XP_017282783.1 (40S ribosomal protein S12) in Kryptolebias marmoratus

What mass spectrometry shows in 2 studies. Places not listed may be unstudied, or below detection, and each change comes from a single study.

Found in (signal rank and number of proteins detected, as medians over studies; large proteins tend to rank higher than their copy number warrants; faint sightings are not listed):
- liver [#73 of 800 (1 study)]
- forebrain [#220 of 1200 (1 study)]
- gonad [#170 of 370 (1 study)]
- brain [#360 of 810 (1 study)]